== THO complex subunit HPR1 (HPR1) in Saccharomyces cerevisiae ==

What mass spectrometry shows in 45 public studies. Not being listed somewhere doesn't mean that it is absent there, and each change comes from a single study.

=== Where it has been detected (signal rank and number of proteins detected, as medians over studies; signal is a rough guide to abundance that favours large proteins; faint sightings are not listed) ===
cultured cells — rank 2000 of 3800 (38 studies, middle half 1600 to 2300)

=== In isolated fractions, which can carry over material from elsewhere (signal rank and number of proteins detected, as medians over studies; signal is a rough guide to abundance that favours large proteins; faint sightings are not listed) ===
cultured cells, chromatin — rank 530 of 4300 (2 studies, 370 to 700)
cultured cells, carbonate-washed membranes — rank 730 of 2900 (1 study)
cultured cells, nucleus — rank 800 of 3400 (1 study)
cultured cells, 78,000 g pellet — rank 720 of 2800 (1 study)
cultured cells, crude membranes — rank 870 of 3500 (1 study)

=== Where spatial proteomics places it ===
nucleus — yeast cells

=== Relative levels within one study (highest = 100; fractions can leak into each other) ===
fractions of cultured cells: carbonate-washed membranes 100, whole 86, crude membranes 80, ER membranes, Rtn1 immunoisolation 51
fractions of cultured cells: 100 kDa filter retentate 100, 30 kDa filter retentate 7, 50 kDa filter retentate 3
fractions of cultured cells: 78,000 g pellet 100, 1,000 g pellet 75, 24,000 g pellet 73, 12,000 g pellet 52, down to cytosol 25

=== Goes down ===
soluble fraction of Saccharomyces cerevisiae cultures; 46 °C for 10 min vs 25 °C: quantified only in 25 °C (n=3)
chromatin fraction of alpha-factor G1-arrested Saccharomyces cerevisiae cells; Zeocin vs untreated, in wild-type cells: 1.9x (n=3)

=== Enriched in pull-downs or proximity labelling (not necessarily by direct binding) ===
anti-HA pull-downs from Saccharomyces cerevisiae cell lysates; HA-PUB1 WT pull-down vs background control pull-down: 3.3x (n=5)

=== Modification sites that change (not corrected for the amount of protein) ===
S227 phosphorylation (P17629): Saccharomyces cerevisiae cells grown in SD medium; 8 days of starvation vs exponential growth, both untreated: 2x higher (n=3)
S673 phosphorylation (P17629): Saccharomyces cerevisiae cells grown in synthetic dextrose complete medium; rim15 deletion vs wild type, both treated with rapamycin for 1 h: 3x lower (n=3)
S673 phosphorylation (P17629): Saccharomyces cerevisiae cells grown in SD medium; heat shock vs exponential growth, both untreated: 5.6x lower (n=3)
S673 phosphorylation (P17629): Saccharomyces cerevisiae BY4741 cells; starvation vs exponential growth: 2.1x lower (n=2)
S675 phosphorylation (P17629): Saccharomyces cerevisiae cells grown in SD medium; heat shock vs exponential growth, both untreated: 3.8x lower (n=3)
T748 phosphorylation (P17629): Saccharomyces cerevisiae wild-type cells grown in synthetic dextrose complete medium; nitrogen starvation vs exponential growth, wild type: 1.7x lower (n=6)